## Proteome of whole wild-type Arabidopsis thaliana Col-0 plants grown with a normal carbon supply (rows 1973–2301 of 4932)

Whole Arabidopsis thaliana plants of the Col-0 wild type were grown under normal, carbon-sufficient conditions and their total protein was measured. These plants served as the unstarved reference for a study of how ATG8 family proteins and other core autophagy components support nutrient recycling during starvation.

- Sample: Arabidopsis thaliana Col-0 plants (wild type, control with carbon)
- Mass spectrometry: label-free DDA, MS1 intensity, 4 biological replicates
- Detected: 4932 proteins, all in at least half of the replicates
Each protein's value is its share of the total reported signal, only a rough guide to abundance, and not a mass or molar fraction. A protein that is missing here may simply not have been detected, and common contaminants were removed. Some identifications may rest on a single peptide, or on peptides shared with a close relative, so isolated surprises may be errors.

At2g25830 (Probable transcriptional regulatory protein At2g25830): 35 ppm; RNS2 (Ribonuclease 2): 35 ppm; HST (Shikimate O-hydroxycinnamoyltransferase): 34 ppm; At1g29370 (GBF-interacting protein 1 N-terminal domain-containing protein): 34 ppm; DEGP11 (Putative protease Do-like 11, mitochondrial): 34 ppm; MAG5 (Protein transport protein SEC16A homolog): 34 ppm; AT5G04400.1 (NAC domain containing protein 77): 34 ppm; PYD2 (Dihydropyrimidinase): 34 ppm; At2g40600 (Appr-1-p processing enzyme family protein): 34 ppm; SDC (Serine decarboxylase): 34 ppm; At1g56110 (homolog of nucleolar protein NOP56): 34 ppm.
At5g17000 (2-alkenal reductase [NAD(P)(+)]): 34 ppm; MES10 (Methylesterase 10): 34 ppm; URH2 (Probable uridine nucleosidase 2): 34 ppm; FHY (Bifunctional riboflavin kinase/FMN phosphatase): 34 ppm; AKR4C10 (Aldo-keto reductase family 4 member C10): 33 ppm; FKBP15-2 (Peptidyl-prolyl cis-trans isomerase FKBP15-2): 33 ppm; LSM3A (Sm-like protein LSM3A): 33 ppm; AGD2 (Probable aldo-keto reductase 2): 33 ppm; PRMT13 (Probable histone-arginine methyltransferase 1.3): 33 ppm; TOM20-3 (Mitochondrial import receptor subunit TOM20-3): 33 ppm; AXR1 (NEDD8-activating enzyme E1 regulatory subunit AXR1): 33 ppm.
DIT2-1 (Dicarboxylate transporter 2.1, chloroplastic): 33 ppm; AT3G23700.1 (S1 RNA-binding ribosomal protein 1): 33 ppm; BOB1 (Protein BOBBER 1): 33 ppm; UGT87A2 (UDP-glycosyltransferase 87A2): 33 ppm; GRH1 (GRR1-like protein 1): 33 ppm; URH1 (Uridine nucleosidase 1): 33 ppm; At2g33410 (RNA-binding glycine-rich protein D2): 33 ppm; At1g53760 ((thale cress) hypothetical protein): 33 ppm; MET1 (Protein MET1, chloroplastic): 33 ppm; UGT75D1 (UDP-glycosyltransferase 75D1): 33 ppm; FLA9 (Fasciclin-like arabinogalactan protein 9): 33 ppm.
SEC24C (Protein transport protein SEC24 C): 33 ppm; At1g73110 (Ribulose bisphosphate carboxylase/oxygenase activase, chloroplastic): 33 ppm; TOL3 (TOM1-like protein 3): 33 ppm; petC (Cytochrome b6-f complex iron-sulfur subunit, chloroplastic): 33 ppm; SAC9 (Probable phosphoinositide phosphatase SAC9): 33 ppm; At2g17340 (Damage-control phosphatase At2g17340): 32 ppm; SECA1 (Protein translocase subunit SECA1, chloroplastic): 32 ppm; AMPD (AMP deaminase): 32 ppm; ABCF3 (ABC transporter F family member 3): 32 ppm; BAG7 (BAG family molecular chaperone regulator 7): 32 ppm; At4g17270 (Putative MO25-like protein At4g17270): 32 ppm.
PRS1 (Ribose-phosphate pyrophosphokinase 1, chloroplastic): 32 ppm; APP2 (Aminopeptidase P2): 32 ppm; DIR6 (Dirigent protein 6): 32 ppm; VHA-G2 (V-type proton ATPase subunit G2): 32 ppm; At4g21110 (AT4g21110/F7J7_50): 32 ppm; At5g67150 (HXXXD-type acyl-transferase family protein): 32 ppm; At1g47710 (Serpin-ZX): 32 ppm; At5g21060 (Homoserine dehydrogenase): 32 ppm; BOLA4 (Protein BOLA4, chloroplastic/mitochondrial): 32 ppm; PRMT14 (Probable histone-arginine methyltransferase 1.4): 32 ppm; LSM5 (Sm-like protein LSM5): 32 ppm.
AAE13 (Malonate--CoA ligase): 32 ppm; CPSF73-I (Cleavage and polyadenylation specificity factor subunit 3-I): 32 ppm; BXL7 (Probable beta-D-xylosidase 7): 32 ppm; RANBP1C (Ran-binding protein 1 homolog c): 31 ppm; At2g44760 (Dihydroorotate dehydrogenase (DUF3598)): 31 ppm; BGLU25 (Probable inactive beta-glucosidase 25): 31 ppm; PRS5 (Ribose-phosphate pyrophosphokinase 5, chloroplastic): 31 ppm; TPS11 (Probable alpha,alpha-trehalose-phosphate synthase [UDP-forming] 11): 31 ppm; At1g69250 (Uncharacterized protein): 31 ppm; ADNT1 (Mitochondrial adenine nucleotide transporter ADNT1): 31 ppm; At5g18800 (NADH dehydrogenase [ubiquinone] 1 alpha subcomplex subunit 8-B): 31 ppm.
AIM1 (Peroxisomal fatty acid beta-oxidation multifunctional protein AIM1): 31 ppm; At1g55450 (S-adenosyl-L-methionine-dependent methyltransferases superfamily protein): 31 ppm; HOZ (Non-canonical heme oxygenase HOZ, chloroplastic): 31 ppm; PSAH2 (Photosystem I reaction center subunit VI-2, chloroplastic): 31 ppm; At2g04520 (Eukaryotic translation initiation factor 4C): 31 ppm; At3g20370 (TRAF-like family protein): 31 ppm; AT5G47950.1 (HXXXD-type acyl-transferase family protein, BRASSINOSTEROID INACTIVATOR2): 31 ppm; PUMPKIN (Uridylate kinase PUMPKIN, chloroplastic): 31 ppm; HAG2 (Histone acetyltransferase type B catalytic subunit): 31 ppm; VSR1 (Vacuolar-sorting receptor 1): 31 ppm; HSP70-2 (Heat shock 70 kDa protein 2): 31 ppm.
At3g19990 (Uncharacterized protein At3g19990): 31 ppm; At1g56700 (Peptidase C15, pyroglutamyl peptidase I-like protein): 31 ppm; At1g67680 (Signal recognition particle subunit SRP72): 31 ppm; PFD2 (Prefoldin subunit 2): 31 ppm; At3g01980 (NAD(P)-binding Rossmann-fold superfamily protein): 31 ppm; PAO5 (Probable polyamine oxidase 5): 30 ppm; At1g42960 (Carboxyltransferase Interactor1): 30 ppm; AT5G08060.1: 30 ppm; AT4G12290.1 (Copper Amine Oxidase): 30 ppm; At1g66530 (Arginine--tRNA ligase, cytoplasmic): 30 ppm; FIP1 (GEM-like protein 1): 30 ppm.
GH3.17 (Indole-3-acetic acid-amido synthetase GH3.17): 30 ppm; At1g11360 (UspA domain-containing protein): 30 ppm; At2g07020 (RING-type E3 ubiquitin transferase): 30 ppm; CSP4 (Cold shock domain-containing protein 4): 30 ppm; UGT73B1 (UDP-glycosyltransferase 73B1): 30 ppm; At2g26780 (ARM repeat superfamily protein): 30 ppm; LIP1 (Lipoyl synthase, mitochondrial): 30 ppm; GLYR2 (Glyoxylate/succinic semialdehyde reductase 2, chloroplastic): 30 ppm; At5g67630 (Reptin, RVB2, RuvBL2, Tip49b): 30 ppm; At3g09350 (Fes1A): 30 ppm; At5g10160 (3-hydroxyacyl-[acyl-carrier-protein] dehydratase): 30 ppm.
WHY1 (Single-stranded DNA-binding protein WHY1, chloroplastic): 30 ppm; At3g16530 (Lectin-like protein At3g16530): 30 ppm; HCF101 (Fe-S cluster assembly factor HCF101, chloroplastic): 30 ppm; HLP (Large ribosomal subunit protein uL14mz): 29 ppm; PAP1 (Probable plastid-lipid-associated protein 1, chloroplastic): 29 ppm; At1g58270 (Expressed protein): 29 ppm; At5g45170 (Haloacid dehalogenase-like hydrolase (HAD) superfamily protein): 29 ppm; LHCB4.2 (Chlorophyll a-b binding protein CP29.2, chloroplastic): 29 ppm; At4g18930 (Cyclic phosphodiesterase): 29 ppm; GID8 (Protein GID8 homolog): 29 ppm; DUT (Deoxyuridine 5'-triphosphate nucleotidohydrolase): 29 ppm.
At5g45510 (Probable disease resistance protein At5g45510): 29 ppm; At4g05150 (Uncharacterized protein AT4g05150): 29 ppm; At5g61220 ((thale cress) hypothetical protein): 29 ppm; PANK2 (Pantothenate kinase 2): 29 ppm; SRP-54C (Signal recognition particle subunit SRP54 3): 29 ppm; SLY1 (SEC1 family transport protein SLY1): 29 ppm; PSB27-1 (Photosystem II repair protein PSB27-H1, chloroplastic): 29 ppm; AATP2 (ADP,ATP carrier protein 2, chloroplastic): 29 ppm; PGIP1 (Polygalacturonase inhibitor 1): 29 ppm; At4g34730 (Probable ribosome-binding factor A, chloroplastic): 29 ppm; RAD23C (Ubiquitin receptor RAD23c): 29 ppm.
At1g09740 ((thale cress) hypothetical protein): 29 ppm; NIFU4 (NifU-like protein 4, mitochondrial): 29 ppm; At1g03030 ((thale cress) hypothetical protein): 29 ppm; AT3G12915.1 (Ribosomal protein S5/Elongation factor G/III/V family protein): 29 ppm; At3g04820 (Pseudouridine synthase family protein): 29 ppm; EIF(ISO)4G2 (Eukaryotic translation initiation factor isoform 4G-2): 29 ppm; At2g42710 (Uncharacterized protein At2g42710): 29 ppm; At1g27090 ((thale cress) hypothetical protein): 29 ppm; CCD1 (Carotenoid 9,10(9',10')-cleavage dioxygenase 1): 29 ppm; PAP10 (Probable plastid-lipid-associated protein 10, chloroplastic): 29 ppm; PSAK (Photosystem I reaction center subunit psaK, chloroplastic): 29 ppm.
RABA4B (Ras-related protein RABA4b): 29 ppm; PER17 (Peroxidase 17): 29 ppm; At1g21065 (Uncharacterized protein At1g21065): 29 ppm; UGT76B1 (UDP-glycosyltransferase 76B1): 29 ppm; GUN4 (Tetrapyrrole-binding protein, chloroplastic): 28 ppm; At4g28360 (Large ribosomal subunit protein uL22c): 28 ppm; At3g62360 (Uncharacterized protein At3g62360): 28 ppm; At1g51060 (Probable histone H2A.1): 28 ppm; MAP1B (Methionine aminopeptidase 1B, chloroplastic): 28 ppm; At4g01897 (At4g01897): 28 ppm; At2g26230 (Uricase): 28 ppm.
RNR1 (Ribonucleoside-diphosphate reductase large subunit): 28 ppm; MAP2B (Methionine aminopeptidase 2B): 28 ppm; HRD3A (ERAD-associated E3 ubiquitin-protein ligase component HRD3A): 28 ppm; At5g07830 (Heparanase-like protein 1): 28 ppm; RHM3 (Trifunctional UDP-glucose 4,6-dehydratase/UDP-4-keto-6-deoxy-D-glucose 3,5-epimerase/UDP-4-keto-L-rhamnose-reductase RHM3): 28 ppm; AP1M2 (AP-1 complex subunit mu-2): 28 ppm; PCBER1 (Phenylcoumaran benzylic ether reductase 1): 28 ppm; SKL1 (Probable inactive shikimate kinase like 1, chloroplastic): 28 ppm; At4g30310 (FGGY carbohydrate kinase domain-containing protein): 28 ppm; At4g02530 (Thylakoid lumenal 16.5 kDa protein, chloroplastic): 28 ppm; PDX12 (Pyridoxal 5'-phosphate synthase-like subunit PDX1.2): 28 ppm.
At1g72880 (AT1G72880 protein): 28 ppm; ECI2 (Enoyl-CoA delta isomerase 2, peroxisomal): 28 ppm; At1g45015 (MD-2-related lipid recognition domain-containing protein): 28 ppm; ERF1-1 (Eukaryotic peptide chain release factor subunit 1-1): 27 ppm; At3g02900 (Low-density receptor-like protein): 27 ppm; At5g20060 (Alpha/beta-Hydrolases superfamily protein): 27 ppm; SCAMP3 (Secretory carrier-associated membrane protein 3): 27 ppm; LSM4 (Sm-like protein LSM4): 27 ppm; MBD10 (Methyl-CpG-binding domain-containing protein 10): 27 ppm; At1g26750 (Small ribosomal subunit protein mS23): 27 ppm; At1g33590 (Leucine-rich repeat (LRR) family protein): 27 ppm.
DCAF1 (DDB1- and CUL4-associated factor homolog 1): 27 ppm; XTH24 (Xyloglucan endotransglucosylase/hydrolase protein 24): 27 ppm; At1g65010 (Putative WEB family protein At1g65010, chloroplastic): 27 ppm; NUDT1 (Nudix hydrolase 1): 27 ppm; VPS29 (Vacuolar protein sorting-associated protein 29): 27 ppm; At5g24490 (30S ribosomal protein): 27 ppm; AT5G65760.1: 27 ppm; KCR1 (Very-long-chain 3-oxoacyl-CoA reductase 1): 27 ppm; PSA3 (Photosystem I assembly factor PSA3, chloroplastic): 27 ppm; UBC13 (Ubiquitin-conjugating enzyme E2 13): 27 ppm; At5g23250 (Succinate--CoA ligase [ADP-forming] subunit alpha-2, mitochondrial): 27 ppm.
PIP1-5 (Probable aquaporin PIP1-5): 27 ppm; ADF1 (Actin-depolymerizing factor 1): 27 ppm; PA200 (Proteasome activator subunit 4): 27 ppm; At3g04480 (Diphthine--ammonia ligase): 27 ppm; At1g23750 (F5O8.30 protein): 26 ppm; ISE2 (DExH-box ATP-dependent RNA helicase DExH15 chloroplastic): 26 ppm; At5g61970 (Signal recognition particle subunit SRP68): 26 ppm; At2g34560 (conserved in ciliated species and in the land plants 1): 26 ppm; At1g64710 (Alcohol dehydrogenase-like 4): 26 ppm; UGT92A1 (UDP-glycosyltransferase 92A1): 26 ppm; At3g13800 (At3g13800): 26 ppm.
SCPL29 (Serine carboxypeptidase-like 29): 26 ppm; At5g24690 (Uncharacterized protein At5g24690): 26 ppm; RBP47C' (Polyadenylate-binding protein RBP47C'): 26 ppm; At1g01170 ((thale cress) hypothetical protein): 26 ppm; CAS1 (Cycloartenol synthase): 26 ppm; At1g14310 (F14L17.7 protein): 26 ppm; QS (Quinolinate synthase, chloroplastic): 26 ppm; PHB1 (Prohibitin-1, mitochondrial): 26 ppm; LTPG1 (Non-specific lipid transfer protein GPI-anchored 1): 26 ppm; ERD7 (Protein EARLY-RESPONSIVE TO DEHYDRATION 7, chloroplastic): 26 ppm; DRT102 (DNA damage-repair/toleration protein DRT102): 26 ppm.
At1g06650 (1-aminocyclopropane-1-carboxylate oxidase homolog 3): 26 ppm; PER21 (Peroxidase 21): 26 ppm; At2g33845 (Expressed protein): 26 ppm; NUDT26 (Nudix hydrolase 26, chloroplastic): 26 ppm; At1g14620 (Large ribosomal subunit protein mL46): 26 ppm; RNP1 (Heterogeneous nuclear ribonucleoprotein 1): 26 ppm; LACS9 (Long chain acyl-CoA synthetase 9, chloroplastic): 26 ppm; PRP19B (Pre-mRNA-processing factor 19 homolog 2): 26 ppm; At3g54440 (beta-galactosidase): 26 ppm; PRF3 (Profilin-3): 26 ppm; UCH3 (Ubiquitin carboxyl-terminal hydrolase 3): 26 ppm.
AT3G28290.1: 26 ppm; At4g36680 (Small ribosomal subunit protein mL103 (rPPR7)): 26 ppm; UXS5 (UDP-glucuronic acid decarboxylase 5): 26 ppm; At5g16400 (Thioredoxin F2, chloroplastic): 26 ppm; MKK2 (Mitogen-activated protein kinase kinase 2): 26 ppm; At5g59730 (exocyst subunit exo70 family protein H7): 26 ppm; AGD9 (Probable ADP-ribosylation factor GTPase-activating protein AGD9): 26 ppm; At5g66720 (Probable protein phosphatase 2C 80): 26 ppm; At2g33220 (NADH dehydrogenase [ubiquinone] 1 alpha subcomplex subunit 13-B): 26 ppm; CYP86B1 (Cytochrome P450 86B1): 26 ppm; At2g30695 (peptidylprolyl isomerase): 26 ppm.
PAP2 (Probable plastid-lipid-associated protein 2, chloroplastic): 26 ppm; NBP35 (Cytosolic Fe-S cluster assembly factor NBP35): 26 ppm; VDAC4 (Mitochondrial outer membrane protein porin 4): 26 ppm; At1g02475 (Polyketide cyclase/dehydrase and lipid transport superfamily protein): 26 ppm; At2g20930 (AT2G20930 protein): 25 ppm; CHY1 (3-hydroxyisobutyryl-CoA hydrolase 1): 25 ppm; GLCAK1 (Glucuronokinase 1): 25 ppm; At5g49110 (Fanconi anemia group I-like protein): 25 ppm; TUBB1 (Tubulin beta-1 chain): 25 ppm; DRP2B (Dynamin-2B): 25 ppm; At1g36280 (Adenylosuccinate lyase): 25 ppm.
At5g14710 ((thale cress) hypothetical protein): 25 ppm; FTRA2 (Ferredoxin-thioredoxin reductase subunit A2, chloroplastic): 25 ppm; STP1 (Sugar transport protein 1): 25 ppm; MSI2 (WD-40 repeat-containing protein MSI2): 25 ppm; AT3G63160.1 (outer envelope protein 7.2, outer envelope protein 6): 25 ppm; RBG5 (Glycine-rich RNA-binding protein 5, mitochondrial): 25 ppm; MURE (UDP-N-acetylmuramoyl-L-alanyl-D-glutamate--2,6-diaminopimelate ligase MurE homolog, chloroplastic): 25 ppm; INVE (Alkaline/neutral invertase E, chloroplastic): 25 ppm; At2g37500 (Arginine biosynthesis bifunctional protein ArgJ, chloroplastic): 25 ppm; AT1G31870.1 (Bud siteselection protein 13): 25 ppm; USP (UDP-sugar pyrophosphorylase): 25 ppm.
CuAOgamma1 (Amine oxidase [copper-containing] gamma 1): 25 ppm; At3g62810 ((thale cress) hypothetical protein): 25 ppm; PHOT1 (Phototropin-1): 25 ppm; HIPL1 (HIPL1 protein): 25 ppm; ALY3 (THO complex subunit 4C): 25 ppm; CYP19-2 (Peptidyl-prolyl cis-trans isomerase CYP19-2): 25 ppm; IMPA4 (Importin subunit alpha-4): 24 ppm; AP4M (AP-4 complex subunit mu): 24 ppm; VPS51 (Vacuolar protein sorting-associated protein 51 homolog): 24 ppm; PAHX (Phytanoyl-CoA dioxygenase): 24 ppm; STR2 (Thiosulfate/3-mercaptopyruvate sulfurtransferase 2): 24 ppm.
UPF1 (Regulator of nonsense transcripts 1 homolog): 24 ppm; IPK2b (Inositol polyphosphate multikinase beta): 24 ppm; TIM10 (Mitochondrial import inner membrane translocase subunit TIM10): 24 ppm; SYT1 (Synaptotagmin-1): 24 ppm; At2g29340 (Tropinone reductase homolog At2g29340): 24 ppm; SDHAF2 (Succinate dehydrogenase assembly factor 2, mitochondrial): 24 ppm; RBG3 (Glycine-rich RNA-binding protein 3, mitochondrial): 24 ppm; NET1D (Protein NETWORKED 1D): 24 ppm; RANGAP1 (RAN GTPase-activating protein 1): 24 ppm; IGMT4 (Indole glucosinolate O-methyltransferase 4): 24 ppm; At1g24050 (At1g24050/T23E23_11): 24 ppm.
At3g20820 (Leucine-rich repeat-containing N-terminal plant-type domain-containing protein): 24 ppm; TGG4 (Myrosinase 4): 24 ppm; DGR2 (Protein DUF642 L-GALACTONO-1,4-LACTONE-RESPONSIVE GENE 2): 24 ppm; APS3 (ATP-sulfurylase 3, chloroplastic): 24 ppm; At4g31490 (Coatomer subunit beta-2): 24 ppm; At1g26460 (Pentatricopeptide repeat-containing protein At1g26460, mitochondrial): 24 ppm; At3g03980 (NADPH-dependent aldehyde reductase-like protein, chloroplastic): 24 ppm; At5g11680 (Classical AGP protein): 24 ppm; TOM9-2 (Mitochondrial import receptor subunit TOM9-2): 24 ppm; EMB2369 (Leucine--tRNA ligase, chloroplastic/mitochondrial): 24 ppm; MES1 (Methylesterase 1): 24 ppm.
At3g47000 (Glycosyl hydrolase family protein): 24 ppm; CYCLASE2 (Cyclase-like protein 2): 24 ppm; At2g46140 (Desiccation-related protein At2g46140): 24 ppm; AT3G07750.1 (ribosomal RNA processing 42): 24 ppm; At1g47820 ((thale cress) hypothetical protein): 23 ppm; AT1G66410.1 (calmodulin 4, CALMODULIN 4): 23 ppm; MFDX1 (Adrenodoxin-like protein 1, mitochondrial): 23 ppm; ECT3 (YTH domain-containing protein ECT3): 23 ppm; BSD2 (Protein BUNDLE SHEATH DEFECTIVE 2, chloroplastic): 23 ppm; LTD (Protein LHCP TRANSLOCATION DEFECT): 23 ppm; At1g43190 (Polypyrimidine tract-binding protein homolog 3): 23 ppm.
At1g74675 (Transmembrane protein): 23 ppm; RABE1C (Ras-related protein RABE1c): 23 ppm; At1g23440 ((thale cress) hypothetical protein): 23 ppm; NOP5-2 (Probable nucleolar protein 5-2): 23 ppm; At1g08370 (mRNA-decapping enzyme-like protein): 23 ppm; RAD23B (Ubiquitin receptor RAD23b): 23 ppm; At4g16800 (Probable enoyl-CoA hydratase 2, mitochondrial): 23 ppm; At1g04850 (UBA domain-containing protein): 23 ppm; BGAL1 (Beta-galactosidase 1): 23 ppm; CINV2 (Alkaline/neutral invertase CINV2): 23 ppm; At2g38710 (Uncharacterized protein At2g38710): 23 ppm.
At5g13560 (At5g13560): 23 ppm; petB (Cytochrome b6): 23 ppm; PUX5 (Plant UBX domain-containing protein 5): 23 ppm; At4g09620 (Uncharacterized protein At4g09620): 23 ppm; At4g31810 (Small ribosomal subunit protein mS47): 23 ppm; NUDT16 (Nudix hydrolase 16, mitochondrial): 23 ppm; BTS (Zinc finger protein BRUTUS): 23 ppm; At1g77330 (1-aminocyclopropane-1-carboxylate oxidase 5): 23 ppm; At3g51130 (PHAF1 protein At3g51130): 23 ppm; At4g01870 (TolB protein-like protein): 23 ppm; At3g18390 (embryo defective 1865): 23 ppm.
SMT1 (Cycloartenol-C-24-methyltransferase): 23 ppm; UGT71B1 (UDP-glycosyltransferase 71B1): 23 ppm; At1g04430 (Probable methyltransferase PMT8): 23 ppm; PER39 (Peroxidase 39): 23 ppm; AT3G07720.1: 22 ppm; At3g29185 (Domain of unknown function (DUF3598)): 22 ppm; TIP2-1 (Aquaporin TIP2-1): 22 ppm; At1g21850 (SKU5 similar 8): 22 ppm; At4g22530 (S-adenosyl-L-methionine-dependent methyltransferases superfamily protein): 22 ppm; TSB2 (Tryptophan synthase beta chain 2, chloroplastic): 22 ppm; FTSH5 (ATP-dependent zinc metalloprotease FTSH 5, chloroplastic): 22 ppm.
RPN3B (26S proteasome non-ATPase regulatory subunit 3 homolog B): 22 ppm; RTNLB3 (Reticulon-like protein B3): 22 ppm; GRXC4 (Glutaredoxin-C4): 22 ppm; At3g17900 (TRAPP-interacting plant protein): 22 ppm; PTAC14 (Protein PLASTID TRANSCRIPTIONALLY ACTIVE 14): 22 ppm; OEP163 (Outer envelope pore protein 16-3, chloroplastic/mitochondrial): 22 ppm; At4g13180 (Uncharacterized protein): 22 ppm; THY-1 (Bifunctional dihydrofolate reductase-thymidylate synthase 1): 22 ppm; At3g02650 (Small ribosomal subunit protein mS80 (rPPR6)): 22 ppm; CRR6 (Protein CHLORORESPIRATORY REDUCTION 6, chloroplastic): 22 ppm.